Glucose-1-phosphate adenylyltransferase (LOC100790187) in Glycine max

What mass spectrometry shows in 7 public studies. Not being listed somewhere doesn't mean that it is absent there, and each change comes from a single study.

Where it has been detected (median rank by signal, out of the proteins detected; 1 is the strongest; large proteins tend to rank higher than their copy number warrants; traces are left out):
- leaf  rank 180 of 1900 (3 studies, 150 to 300)
- alternative protein food  rank 750 of 4300 (1 study)
- root  rank 950 of 5500 (1 study)
- miso (microbial community with Glycine max)  rank 560 of 1200 (1 study)

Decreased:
- leaves of soybean plants (Glycine max); Tetranychus urticae infestation (21 days) vs not infested: 3.2-fold (n=3)
- roots including hypocotyl of 4-day-old soybean seedlings, flooding-tolerant mutant line; flooding (2 days) vs non-flooded, in mutant line: 1.6-fold (n=3)